## Phospholipid-transporting ATPase accessory subunit LEM3 (LEM3) in Saccharomyces cerevisiae

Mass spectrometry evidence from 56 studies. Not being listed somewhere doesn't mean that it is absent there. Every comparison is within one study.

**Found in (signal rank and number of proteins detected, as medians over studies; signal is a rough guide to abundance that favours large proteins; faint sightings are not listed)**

* cultured cells: rank 1500 of 3500 (48 studies, middle half 1200 to 1800)
* colonies: rank 1700 of 2500 (1 study)

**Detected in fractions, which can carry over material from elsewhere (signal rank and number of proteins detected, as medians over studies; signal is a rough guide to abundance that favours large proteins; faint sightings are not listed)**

* cultured cells, vacuolar membrane: rank 300 of 2600 (1 study)
* cultured cells, ER membranes, Rtn1 immunoisolation: rank 320 of 2300 (1 study)
* cultured cells, ER membranes, Elo3 immunoisolation: rank 350 of 2100 (1 study)
* cultured cells, insoluble fraction: rank 620 of 3300 (1 study)
* cultured cells, 12,000 g pellet: rank 720 of 3600 (1 study)
* cultured cells, 24,000 g pellet: rank 710 of 3400 (1 study)
* cultured cells, carbonate-washed membranes: rank 750 of 2900 (1 study)
* cultured cells, chromatin: rank 1100 of 4600 (1 study)
* cultured cells, 6,000 g pellet: rank 1100 of 4000 (1 study)

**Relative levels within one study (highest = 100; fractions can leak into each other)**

* fractions of cultured cells: ER membranes, Rtn1 immunoisolation 100, carbonate-washed membranes 52, crude membranes 22, whole 7
* fractions of cultured cells: 12,000 g pellet 100, 24,000 g pellet 93, 6,000 g pellet 77, 1,000 g pellet 61, down to 78,000 g pellet 26

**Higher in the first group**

* Saccharomyces cerevisiae chemostat cultures at dilution rate 0.2 per hour | nitrogen limitation (C/N 50) vs carbon limitation | 1.3x (n=2)
* vacuoles isolated from Saccharomyces cerevisiae cells | vps1 deletion vs wild type | 2.4x (n=3)

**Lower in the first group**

* Saccharomyces cerevisiae cells | 42 °C for 60 min vs 25 °C, Hsf1-depleted Msn2/4-deleted cells | 1.9x (n=3)
* Saccharomyces cerevisiae cells | 37 °C for 60 min vs 25 °C, Hsf1-depleted Msn2/4-deleted cells | 1.5x (n=3)
* clarified lysate of Saccharomyces cerevisiae BY4742 cells from log-phase culture | desiccated and rehydrated soluble fraction vs total lysate | 2.2x (n=3)
* Saccharomyces cerevisiae cells | strain YSy764 vs wild-type BY4741, both in SCG medium | 1.5x (n=3)

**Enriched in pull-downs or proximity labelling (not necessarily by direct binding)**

* anti-GFP pull-downs from rapamycin-treated Saccharomyces cerevisiae cells | eGFP-Atg8 pull-down (wild-type Ede1) vs untagged control | quantified only in Atg8 with Ede1 (n=4)

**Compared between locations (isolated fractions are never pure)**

* high-speed sedimentation fractions of cross-linked lysate of Saccharomyces cerevisiae cells expressing Myc-tagged Tpk3 | pellet vs supernatant fraction, unstressed | 3.5x higher (n=3)
* Saccharomyces cerevisiae cells expressing Elo3 bait grown in SCD complete medium | Elo3-isolated ER membranes vs whole cell lysate | 17x higher (n=3)
* Saccharomyces cerevisiae cells expressing Rtn1 bait grown in SCD complete medium | Rtn1-isolated ER membranes vs whole cell lysate | 19x higher (n=3)